Helicobacter pylori greA (Transcription elongation factor GreA)

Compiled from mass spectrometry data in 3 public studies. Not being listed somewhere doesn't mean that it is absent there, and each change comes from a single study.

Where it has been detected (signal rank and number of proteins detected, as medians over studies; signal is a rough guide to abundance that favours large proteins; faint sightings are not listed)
* cultured cells	#170 of 1100 (3 studies, 100 to 230)

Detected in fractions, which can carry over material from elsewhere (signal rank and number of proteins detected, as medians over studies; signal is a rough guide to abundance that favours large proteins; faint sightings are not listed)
* cultured cells, shaving supernatant	#160 of 800 (1 study)

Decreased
* trypsin shaving vs no trypsin, 10 min, unfixed cells, in shaving supernatant of live Helicobacter pylori strain J99 cells: 1.8-fold (n=4)
* trypsin shaving vs no trypsin, 20 min, unfixed cells, in shaving supernatant of live Helicobacter pylori strain J99 cells: 2.2-fold (n=4)
* trypsin shaving vs no trypsin, 30 min, unfixed cells, in shaving supernatant of live Helicobacter pylori strain J99 cells: 2-fold (n=4)
* trypsin shaving vs no trypsin, 30 min, PFA-fixed cells, in shaving supernatant of live Helicobacter pylori strain J99 cells: 1.5-fold (n=4)